Whole-tissue proteome of plantar paw skin from adult wild-type mice [1-380 of 6467]

Plantar paw skin, including epidermis and dermis, was taken from adult wild-type mice with a 4 mm punch and analysed as whole tissue. The skin is innervated by the peripheral terminals of sensory neurons, but these make up only a small part of the tissue.

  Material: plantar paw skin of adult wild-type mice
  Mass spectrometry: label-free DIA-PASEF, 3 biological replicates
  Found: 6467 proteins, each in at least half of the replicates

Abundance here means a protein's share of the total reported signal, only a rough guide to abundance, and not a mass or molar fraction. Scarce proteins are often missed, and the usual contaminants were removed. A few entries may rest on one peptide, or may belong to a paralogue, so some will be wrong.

  Lgals7 (Galectin-7); 10000 ppm
  H3-3a/H3-5/H3c1/… (Histone H3.3); 9000 ppm
  H4c1 (Histone H4); 8500 ppm
  Actb/Actg1 (Actin, cytoplasmic 1); 7100 ppm
  Eef1a1/Eef1a2 (Elongation factor 1-alpha 1); 7000 ppm
  Sfn/Ywhab/Ywhae/… (14-3-3 protein sigma); 6400 ppm
  Ppia (Peptidyl-prolyl cis-trans isomerase A); 5500 ppm
  Col1a1 (Collagen alpha-1(I) chain); 5300 ppm
  H1-1/H1-2/H1-3/… (Histone H1.1); 5200 ppm
  H1-2/H1-3/H1-4 (Histone H1.2); 5100 ppm
  Vim (Vimentin); 5100 ppm
  Ywhaz (14-3-3 protein zeta/delta); 4900 ppm
  H1-5 (Histone H1.5); 4700 ppm
  Anxa2 (Annexin A2); 4600 ppm
  Pkm (Pyruvate kinase PKM); 4600 ppm
  Dsp (Desmoplakin); 4500 ppm
  Calm4 (Calmodulin-4); 4400 ppm
  H2bc12/H2bc14/H2bc7 (Histone H2B type 1-K); 4300 ppm
  H1-4 (Histone H1.4); 4100 ppm
  Lum (Lumican); 4100 ppm
  Eno1/Eno2/Eno3 (Alpha-enolase); 4000 ppm
  Col1a2 (Collagen alpha-2(I) chain); 4000 ppm
  Ldha (L-lactate dehydrogenase A chain); 4000 ppm
  Gapdh (Glyceraldehyde-3-phosphate dehydrogenase); 3900 ppm
  Fabp5 (Fatty acid-binding protein 5); 3800 ppm
  Dcn (Decorin); 3800 ppm
  Rps27a (Ubiquitin-ribosomal protein eS31 fusion protein); 3600 ppm
  Tubb3/Tubb4a/Tubb4b/… (Tubulin beta-3 chain); 3500 ppm
  Jup (Junction plakoglobin); 3500 ppm
  Tuba1c/Tuba4a/Tuba8 (Tubulin alpha-1C chain); 3300 ppm
  Hspa2/Hspa8 (Heat shock-related 70 kDa protein 2); 3100 ppm
  Mpz (Myelin protein P0); 3100 ppm
  Serpinb5 (Serpin B5); 3100 ppm
  Aldoa (Fructose-bisphosphate aldolase A); 3100 ppm
  Ptma (Prothymosin alpha); 3100 ppm
  Slc25a4/Slc25a5 (ADP/ATP translocase 1); 3000 ppm
  Trap1 (Heat shock protein 75 kDa, mitochondrial); 3000 ppm
  Tubb5 (Tubulin beta-5 chain); 3000 ppm
  Serpina1b/Serpina1d/Serpina1e (Alpha-1-antitrypsin 1-2); 2800 ppm
  Hsp90ab1 (Heat shock protein HSP 90-beta); 2800 ppm
  Lmna (Prelamin-A/C); 2700 ppm
  Txn (Thioredoxin); 2700 ppm
  Trim29 (Tripartite motif-containing protein 29); 2700 ppm
  Tpm1/Tpm2/Tpm3 (Tropomyosin alpha-1 chain); 2700 ppm
  Prph/Vim (Peripherin); 2700 ppm
  Tubb2a/Tubb2b/Tubb3/… (Tubulin beta-2A chain); 2600 ppm
  Tuba4a (Tubulin alpha-4A chain); 2600 ppm
  Atp5f1b (ATP synthase F(1) complex catalytic subunit beta, mitochondrial); 2600 ppm
  H2ac11/H2ac12/H2ac13/… (Histone H2A type 1-G); 2600 ppm
  Acta1 (Actin, alpha skeletal muscle); 2500 ppm
  Myh7 (Myosin-7); 2500 ppm
  Chmp4b (Charged multivesicular body protein 4b); 2400 ppm
  Des/Ina/Nefh/… (Desmin); 2400 ppm
  Rpl23a (Large ribosomal subunit protein uL23); 2400 ppm
  Pkp1 (Plakophilin-1); 2400 ppm
  Myl1 (Myosin light chain 1/3, skeletal muscle isoform); 2300 ppm
  Prdx1 (Peroxiredoxin-1); 2300 ppm
  Rps25 (Small ribosomal subunit protein eS25); 2300 ppm
  Tkt (Transketolase); 2300 ppm
  Tf (Serotransferrin); 2300 ppm
  Ly6d (Lymphocyte antigen 6D); 2200 ppm
  Anxa1 (Annexin A1); 2200 ppm
  Rpl27 (Large ribosomal subunit protein eL27); 2200 ppm
  Aspn (Asporin); 2200 ppm
  Hspb1 (Heat shock protein beta-1); 2200 ppm
  Anp32a (Acidic leucine-rich nuclear phosphoprotein 32 family member A); 2200 ppm
  Calm1/Calm2/Calm3 (Calmodulin-1); 2200 ppm
  Hspa8 (Heat shock cognate 71 kDa protein); 2200 ppm
  Psmd7 (26S proteasome non-ATPase regulatory subunit 7); 2100 ppm
  Hsp90aa1/Hsp90ab1 (Heat shock protein HSP 90-alpha); 2100 ppm
  Atp5f1a (ATP synthase F(1) complex subunit alpha, mitochondrial); 2100 ppm
  Anxa5 (Annexin A5); 2000 ppm
  Rps8 (Small ribosomal subunit protein eS8); 2000 ppm
  Eef2 (Elongation factor 2); 2000 ppm
  Col6a1 (Collagen alpha-1(VI) chain); 2000 ppm
  Rps20 (Small ribosomal subunit protein uS10); 2000 ppm
  Rpl13 (Large ribosomal subunit protein eL13); 1900 ppm
  Rpl31 (Large ribosomal subunit protein eL31); 1900 ppm
  Rps6 (Small ribosomal subunit protein eS6); 1900 ppm
  Rps3 (Small ribosomal subunit protein uS3); 1900 ppm
  Got2 (Aspartate aminotransferase, mitochondrial); 1900 ppm
  Hspa1a/Hspa1b (Heat shock 70 kDa protein 1A); 1800 ppm
  Slc25a5 (ADP/ATP translocase 2); 1800 ppm
  Cs (Citrate synthase, mitochondrial); 1800 ppm
  H1-3 (Histone H1.3); 1800 ppm
  Myl6/Myl6b (Myosin light polypeptide 6); 1800 ppm
  Rps14 (Small ribosomal subunit protein uS11); 1800 ppm
  Apoa1 (Apolipoprotein A-I); 1800 ppm
  Tubb4b (Tubulin beta-4B chain); 1800 ppm
  Rab15 (Ras-related protein Rab-15); 1800 ppm
  Rpl27a (Large ribosomal subunit protein uL15); 1800 ppm
  Rps2 (Small ribosomal subunit protein uS5); 1800 ppm
  Tnnc2 (Troponin C, skeletal muscle); 1800 ppm
  Pgk1 (Phosphoglycerate kinase 1); 1700 ppm
  Hnrnpa3 (Heterogeneous nuclear ribonucleoprotein A3); 1700 ppm
  Mdh1 (Malate dehydrogenase, cytoplasmic); 1700 ppm
  Hba (Hemoglobin subunit alpha); 1700 ppm
  Arhgdia (Rho GDP-dissociation inhibitor 1); 1700 ppm
  Krt8 (Keratin, type II cytoskeletal 8); 1700 ppm
  Myo18a (Unconventional myosin-XVIIIa); 1600 ppm
  Rps3a (Small ribosomal subunit protein eS1); 1600 ppm
  Rps18 (Small ribosomal subunit protein uS13); 1600 ppm
  Hnrnpa2b1 (Heterogeneous nuclear ribonucleoproteins A2/B1); 1600 ppm
  Rpl19 (Large ribosomal subunit protein eL19); 1600 ppm
  Dpt (Dermatopontin); 1600 ppm
  Slc25a3 (Solute carrier family 25 member 3); 1600 ppm
  Atp2a1/Atp2a2 (Sarcoplasmic/endoplasmic reticulum calcium ATPase 1); 1600 ppm
  Rpl35 (Large ribosomal subunit protein uL29); 1600 ppm
  Fmod (Fibromodulin); 1600 ppm
  Rps26 (Small ribosomal subunit protein eS26); 1500 ppm
  Ybx3 (Y-box-binding protein 3); 1500 ppm
  Col6a2 (Collagen alpha-2(VI) chain); 1500 ppm
  Mbp (Myelin basic protein); 1500 ppm
  Fhl1 (Four and a half LIM domains protein 1); 1500 ppm
  Bgn (Biglycan); 1500 ppm
  Mcpt4 (Mast cell protease 4); 1500 ppm
  Rpsa (Small ribosomal subunit protein uS2); 1500 ppm
  Pfn1 (Profilin-1); 1500 ppm
  Hmgb1 (High mobility group protein B1); 1500 ppm
  Ctsd (Cathepsin D); 1500 ppm
  Hnrnpu (Heterogeneous nuclear ribonucleoprotein U); 1400 ppm
  Mup1/Mup2 (Major urinary protein 1); 1400 ppm
  Rplp0 (Large ribosomal subunit protein uL10); 1400 ppm
  Gsn (Gelsolin); 1400 ppm
  Rplp2 (Large ribosomal subunit protein P2); 1400 ppm
  Rps9 (Small ribosomal subunit protein uS4); 1400 ppm
  Cavin1 (Caveolae-associated protein 1); 1400 ppm
  Ywhae (14-3-3 protein epsilon); 1400 ppm
  Rpl5 (Large ribosomal subunit protein uL18); 1400 ppm
  Rpl22 (Large ribosomal subunit protein eL22); 1400 ppm
  Actn4 (Alpha-actinin-4); 1400 ppm
  Actg2 (Actin, gamma-enteric smooth muscle); 1400 ppm
  Rpl7 (Large ribosomal subunit protein uL30); 1400 ppm
  Prdx6 (Peroxiredoxin-6); 1400 ppm
  Arf2 (ADP-ribosylation factor 2); 1400 ppm
  Rpl7a (Large ribosomal subunit protein eL8); 1400 ppm
  Them5 (Acyl-coenzyme A thioesterase THEM5); 1300 ppm
  Gpi (Glucose-6-phosphate isomerase); 1300 ppm
  Hnrnpab (Heterogeneous nuclear ribonucleoprotein A/B); 1300 ppm
  Tpi1 (Triosephosphate isomerase); 1300 ppm
  Atp1a1 (Sodium/potassium-transporting ATPase subunit alpha-1); 1300 ppm
  Rpl6 (Large ribosomal subunit protein eL6); 1300 ppm
  H1-0 (Histone H1.0); 1300 ppm
  Dstn (Destrin); 1300 ppm
  Cfl1 (Cofilin-1); 1300 ppm
  Mdh2 (Malate dehydrogenase, mitochondrial); 1300 ppm
  Rpl26 (Large ribosomal subunit protein uL24); 1300 ppm
  Ogn (Mimecan); 1300 ppm
  Eef1g (Elongation factor 1-gamma); 1300 ppm
  Lcp1/Pls3 (Plastin-2); 1200 ppm
  Npm1 (Nucleophosmin); 1200 ppm
  Rpl4 (Large ribosomal subunit protein uL4); 1200 ppm
  Rpl8 (Large ribosomal subunit protein uL2); 1200 ppm
  Tubb4a/Tubb4b (Tubulin beta-4A chain); 1200 ppm
  Nme1/Nme2 (Nucleoside diphosphate kinase A); 1200 ppm
  Lgals3 (Galectin-3); 1200 ppm
  Ctnnb1 (Catenin beta-1); 1200 ppm
  Fabp4 (Fatty acid-binding protein, adipocyte); 1200 ppm
  Eif5a (Eukaryotic translation initiation factor 5A-1); 1200 ppm
  Capzb (F-actin-capping protein subunit beta); 1200 ppm
  Vcp (Transitional endoplasmic reticulum ATPase); 1100 ppm
  Rpl14 (Large ribosomal subunit protein eL14); 1100 ppm
  Rps4x (Small ribosomal subunit protein eS4); 1100 ppm
  Rpl34 (Large ribosomal subunit protein eL34); 1100 ppm
  Capg (Macrophage-capping protein); 1100 ppm
  Ttn (Titin); 1100 ppm
  Rpl28 (Large ribosomal subunit protein eL28); 1100 ppm
  Serpina3k (Serine protease inhibitor A3K); 1100 ppm
  Ran (GTP-binding nuclear protein Ran); 1100 ppm
  Rpl11 (Large ribosomal subunit protein uL5); 1100 ppm
  Sh3rf2 (E3 ubiquitin-protein ligase SH3RF2); 1000 ppm
  Rpl10a (Large ribosomal subunit protein uL1); 1000 ppm
  Rps13 (Small ribosomal subunit protein uS15); 1000 ppm
  Rack1 (Small ribosomal subunit protein RACK1); 1000 ppm
  Hspa5 (Endoplasmic reticulum chaperone BiP); 1000 ppm
  Rps16 (Small ribosomal subunit protein uS9); 1000 ppm
  Pdia3 (Protein disulfide-isomerase A3); 1000 ppm
  Tnnt3 (Troponin T, fast skeletal muscle); 1000 ppm
  Rps15a (Small ribosomal subunit protein uS8); 1000 ppm
  Eif4a1/Eif4a2 (Eukaryotic initiation factor 4A-I); 1000 ppm
  Pgam1 (Phosphoglycerate mutase 1); 1000 ppm
  Ezr/Msn/Rdx (Ezrin); 1000 ppm
  Psmd2 (26S proteasome non-ATPase regulatory subunit 2); 1000 ppm
  Acadsb (Short/branched chain specific acyl-CoA dehydrogenase, mitochondrial); 1000 ppm
  C3 (Complement C3); 1000 ppm
  Ide (Insulin-degrading enzyme); 1000 ppm
  Prelp (Prolargin); 1000 ppm
  Gsto1 (Glutathione S-transferase omega-1); 1000 ppm
  Naca; 1000 ppm
  P4hb (Protein disulfide-isomerase); 990 ppm
  Myh11/Myh9 (Myosin-11); 980 ppm
  Sod1 (Superoxide dismutase [Cu-Zn]); 970 ppm
  Rpl18 (Large ribosomal subunit protein eL18); 970 ppm
  Anxa8 (Annexin A8); 970 ppm
  Clic1 (Chloride intracellular channel protein 1); 960 ppm
  Atp1b1 (Sodium/potassium-transporting ATPase subunit beta-1); 960 ppm
  Tpm2 (Tropomyosin beta chain); 960 ppm
  Gpx1 (Glutathione peroxidase 1); 950 ppm
  Calr (Calreticulin); 950 ppm
  Pof1b (Protein POF1B); 950 ppm
  Vdac1 (Non-selective voltage-gated ion channel VDAC1); 940 ppm
  Park7 (Parkinson disease protein 7 homolog); 930 ppm
  Glud1 (Glutamate dehydrogenase 1, mitochondrial); 930 ppm
  Ehd2 (EH domain-containing protein 2); 930 ppm
  Usp47 (Ubiquitin carboxyl-terminal hydrolase 47); 930 ppm
  S100a4 (Protein S100-A4); 930 ppm
  Ckmt1 (Creatine kinase U-type, mitochondrial); 920 ppm
  Rpl23 (Large ribosomal subunit protein uL14); 920 ppm
  Ppib (Peptidyl-prolyl cis-trans isomerase B); 920 ppm
  Coch (Cochlin); 910 ppm
  Gstm1 (Glutathione S-transferase Mu 1); 910 ppm
  F13a1 (Coagulation factor XIII A chain); 910 ppm
  Ddx17/Ddx5 (Probable ATP-dependent RNA helicase DDX17); 910 ppm
  Serbp1 (SERPINE1 mRNA-binding protein 1); 910 ppm
  Tpt1 (Translationally-controlled tumor protein); 900 ppm
  Serpina1e (Alpha-1-antitrypsin 1-5); 890 ppm
  Rpl17 (Large ribosomal subunit protein uL22); 890 ppm
  Actn1/Actn4 (Alpha-actinin-1); 880 ppm
  Casq1 (Calsequestrin-1); 870 ppm
  Eno3 (Beta-enolase); 860 ppm
  Psma1 (Proteasome subunit alpha type-1); 860 ppm
  Ptges3 (Prostaglandin E synthase 3); 850 ppm
  Pebp1 (Phosphatidylethanolamine-binding protein 1); 840 ppm
  Serpina12 (Serpin A12); 840 ppm
  Phgdh (D-3-phosphoglycerate dehydrogenase); 830 ppm
  Hsp90b1 (Endoplasmin); 830 ppm
  Blmh (Bleomycin hydrolase); 830 ppm
  Hnrnpk (Heterogeneous nuclear ribonucleoprotein K); 830 ppm
  Actbl2 (Beta-actin-like protein 2); 820 ppm
  Serpinh1 (Serpin H1); 820 ppm
  Rtn4 (Reticulon-4); 810 ppm
  Rps24 (Small ribosomal subunit protein eS24); 810 ppm
  Nsun2 (RNA cytosine C(5)-methyltransferase NSUN2); 810 ppm
  Hmgb2 (High mobility group protein B2); 810 ppm
  Flna (Filamin-A); 800 ppm
  Prdx2 (Peroxiredoxin-2); 800 ppm
  Vat1 (Synaptic vesicle membrane protein VAT-1 homolog); 780 ppm
  Postn (Periostin); 780 ppm
  Dmkn (Dermokine); 780 ppm
  Serpina1d (Alpha-1-antitrypsin 1-4); 780 ppm
  Myh9 (Myosin-9); 780 ppm
  Plp2 (Proteolipid protein 2); 770 ppm
  Ncl (Nucleolin); 770 ppm
  Uqcrc2 (Cytochrome b-c1 complex subunit 2, mitochondrial); 770 ppm
  Cltc (Clathrin heavy chain 1); 760 ppm
  Myl12b/Myl9 (Myosin regulatory light chain 12B); 760 ppm
  Plec (Plectin); 750 ppm
  Pa2g4 (Proliferation-associated protein 2G4); 740 ppm
  Eppk1/Plec (Epiplakin); 740 ppm
  Rpl15 (Large ribosomal subunit protein eL15); 740 ppm
  Ctsa (Lysosomal protective protein); 730 ppm
  Ttr (Transthyretin); 730 ppm
  Rps11 (Small ribosomal subunit protein uS17); 720 ppm
  Atp1a3 (Sodium/potassium-transporting ATPase subunit alpha-3); 720 ppm
  Acaa2 (3-ketoacyl-CoA thiolase, mitochondrial); 720 ppm
  Rpl9 (Large ribosomal subunit protein uL6); 720 ppm
  Rpl12 (Large ribosomal subunit protein uL11); 720 ppm
  H2az1/H2az2 (Histone H2A.Z); 710 ppm
  S100a9 (Protein S100-A9); 710 ppm
  Cog4 (Conserved oligomeric Golgi complex subunit 4); 710 ppm
  Nudcd1 (NudC domain-containing protein 1); 710 ppm
  Myh10/Myh9 (Myosin-10); 700 ppm
  Pls3 (Plastin-3); 700 ppm
  Rpl13a (Large ribosomal subunit protein uL13); 700 ppm
  Rpl30 (Large ribosomal subunit protein eL30); 700 ppm
  Rnh1 (Ribonuclease inhibitor); 700 ppm
  Myh4 (Myosin-4); 700 ppm
  Macroh2a1/Macroh2a2 (Core histone macro-H2A.1); 700 ppm
  Anpep (Aminopeptidase N); 700 ppm
  Rab5a/Rab5b/Rab5c (Ras-related protein Rab-5A); 700 ppm
  Immt (MICOS complex subunit Mic60); 690 ppm
  Canx (Calnexin); 690 ppm
  Rps19 (Small ribosomal subunit protein eS19); 690 ppm
  Cyb5r3 (NADH-cytochrome b5 reductase 3); 690 ppm
  Rpl35a (Large ribosomal subunit protein eL33); 690 ppm
  Rab11b (Ras-related protein Rab-11B); 690 ppm
  Akr1a1 (Aldo-keto reductase family 1 member A1); 680 ppm
  Rhoa/Rhoc (Transforming protein RhoA); 680 ppm
  Tppp3 (Tubulin polymerization-promoting protein family member 3); 680 ppm
  Adh7 (All-trans-retinol dehydrogenase [NAD(+)] ADH7); 670 ppm
  Uba1 (Ubiquitin-like modifier-activating enzyme 1); 670 ppm
  Prdx5 (Peroxiredoxin-5, mitochondrial); 670 ppm
  Hprt1 (Hypoxanthine-guanine phosphoribosyltransferase); 670 ppm
  Wdr1 (WD repeat-containing protein 1); 670 ppm
  Tgfbi (Transforming growth factor-beta-induced protein ig-h3); 670 ppm
  Actr2 (Actin-related protein 2); 670 ppm
  Atp5mg (ATP synthase F(0) complex subunit g, mitochondrial); 670 ppm
  Mtco2 (Cytochrome c oxidase subunit 2); 660 ppm
  Endou (Uridylate-specific endoribonuclease); 660 ppm
  Hnrnpd (Heterogeneous nuclear ribonucleoprotein D0); 660 ppm
  Ppp2r1a (Serine/threonine-protein phosphatase 2A 65 kDa regulatory subunit A alpha isoform); 660 ppm
  Rpl18a (Large ribosomal subunit protein eL20); 660 ppm
  Eef1d (Elongation factor 1-delta); 650 ppm
  Agpat4 (1-acyl-sn-glycerol-3-phosphate acyltransferase delta); 650 ppm
  Prdx4 (Peroxiredoxin-4); 650 ppm
  Aldh3b2 (Aldehyde dehydrogenase family 3 member B2); 650 ppm
  Copg2 (Coatomer subunit gamma-2); 650 ppm
  Hnrnpa1 (Heterogeneous nuclear ribonucleoprotein A1); 640 ppm
  Hnrnpc (Heterogeneous nuclear ribonucleoproteins C1/C2); 640 ppm
  Csrp1 (Cysteine and glycine-rich protein 1); 640 ppm
  Pkp3 (Plakophilin-3); 640 ppm
  Rab1A; 640 ppm
  Ywhag (14-3-3 protein gamma); 640 ppm
  Crmp1/Dpysl2/Dpysl3 (Dihydropyrimidinase-related protein 1); 630 ppm
  Nme2 (Nucleoside diphosphate kinase B); 630 ppm
  Rplp1 (Large ribosomal subunit protein P1); 630 ppm
  Pabpc1 (Polyadenylate-binding protein 1); 620 ppm
  Pdia6 (Protein disulfide-isomerase A6); 620 ppm
  Degs1 (Sphingolipid delta(4)-desaturase DES1); 620 ppm
  Lgals1 (Galectin-1); 610 ppm
  Rpl24 (Large ribosomal subunit protein eL24); 610 ppm
  Actn2 (Alpha-actinin-2); 610 ppm
  Cct8 (T-complex protein 1 subunit theta); 610 ppm
  Klf4 (Krueppel-like factor 4); 600 ppm
  Aco2 (Aconitate hydratase, mitochondrial); 600 ppm
  Sptan1 (Spectrin alpha chain, non-erythrocytic 1); 600 ppm
  Fbln5 (Fibulin-5); 600 ppm
  Hpx (Hemopexin); 600 ppm
  Crip2 (Cysteine-rich protein 2); 600 ppm
  Tmem43 (Transmembrane protein 43); 590 ppm
  Col5a1 (Collagen alpha-1(V) chain); 590 ppm
  Stfa1 (Stefin-1); 590 ppm
  Ckb (Creatine kinase B-type); 590 ppm
  Ddx3x/Ddx3y (ATP-dependent RNA helicase DDX3X); 590 ppm
  Fasn (Fatty acid synthase); 580 ppm
  Eif3l (Eukaryotic translation initiation factor 3 subunit L); 580 ppm
  Fbn1 (Fibrillin-1); 580 ppm
  Rpl21 (Large ribosomal subunit protein eL21); 570 ppm
  Rps27/Rps27l (Small ribosomal subunit protein eS27); 570 ppm
  Hint1 (Adenosine 5'-monophosphoramidase HINT1); 570 ppm
  Vcl (Vinculin); 570 ppm
  Atp6v1a (V-type proton ATPase catalytic subunit A); 570 ppm
  Rpl32 (Large ribosomal subunit protein eL32); 560 ppm
  Rps5 (Small ribosomal subunit protein uS7); 560 ppm
  Gsdma (Gasdermin-A); 560 ppm
  Cpa4 (Carboxypeptidase A4); 560 ppm
  Acsl1 (Long-chain-fatty-acid--CoA ligase 1); 560 ppm
  Tpm3 (Tropomyosin alpha-3 chain); 550 ppm
  Aldh2 (Aldehyde dehydrogenase, mitochondrial); 550 ppm
  Rpl37a (Large ribosomal subunit protein eL43); 550 ppm
  Hspd1 (60 kDa heat shock protein, mitochondrial); 540 ppm
  Ahsg (Alpha-2-HS-glycoprotein); 540 ppm
  Gdi2 (Rab GDP dissociation inhibitor beta); 540 ppm
  Etfa (Electron transfer flavoprotein subunit alpha, mitochondrial); 540 ppm
  Cav1 (Caveolin-1); 530 ppm
  Cct5 (T-complex protein 1 subunit epsilon); 530 ppm
  Rps21 (Small ribosomal subunit protein eS21); 530 ppm
  Pfkl/Pfkp (ATP-dependent 6-phosphofructokinase, liver type); 530 ppm
  Nudc (Nuclear migration protein nudC); 530 ppm
  Rpl3 (Large ribosomal subunit protein uL3); 520 ppm
  Atp5f1d (ATP synthase F(1) complex subunit delta, mitochondrial); 520 ppm
  Gnai2 (Guanine nucleotide-binding protein G(i) subunit alpha-2); 520 ppm
  Idh1 (Isocitrate dehydrogenase [NADP] cytoplasmic); 520 ppm
  Sdr9c7 (Short-chain dehydrogenase/reductase family 9C member 7); 520 ppm
  Ahcy (Adenosylhomocysteinase); 520 ppm
  Fus (RNA-binding protein FUS); 520 ppm
  Actr3 (Actin-related protein 3); 520 ppm
  Myh8 (Myosin-8); 520 ppm
  Psma7 (Proteasome subunit alpha type-7); 520 ppm
  Psmb6 (Proteasome subunit beta type-6); 520 ppm
  Ppl (Periplakin); 510 ppm
  Serpinb6 (Serpin B6); 510 ppm
  Rab1b (Ras-related protein Rab-1B); 510 ppm
  Fh (Fumarate hydratase, mitochondrial); 510 ppm
  Col3a1 (Collagen alpha-1(III) chain); 510 ppm
  Hspa9 (Stress-70 protein, mitochondrial); 510 ppm
  Msn (Moesin); 510 ppm
  Pdha1 (Pyruvate dehydrogenase E1 component subunit alpha, somatic form, mitochondrial); 510 ppm
  Rps28 (Small ribosomal subunit protein eS28); 500 ppm
  Eef1b (Elongation factor 1-beta); 500 ppm
  Eif4e (Eukaryotic translation initiation factor 4E); 500 ppm
  Rpl36 (Large ribosomal subunit protein eL36); 500 ppm
  Adipoq (Adiponectin); 490 ppm
  Acat1 (Acetyl-CoA acetyltransferase, mitochondrial); 490 ppm
  Psmd14 (26S proteasome non-ATPase regulatory subunit 14); 490 ppm
  Cdh1 (Cadherin-1); 490 ppm
  Psmc3 (26S proteasome regulatory subunit 6A); 490 ppm
  Cndp2 (Cytosolic non-specific dipeptidase); 490 ppm
  Dld (Dihydrolipoyl dehydrogenase, mitochondrial); 480 ppm
  Col5a2 (Collagen alpha-2(V) chain); 480 ppm

Epidermal proteins (galectin-7, desmoplakin, plakoglobin, Serpinb5, Calm4, Trim29) and dermal collagens, lumican and decorin are prominent among the abundant proteins. Myelin protein Mpz marks the cutaneous nerves.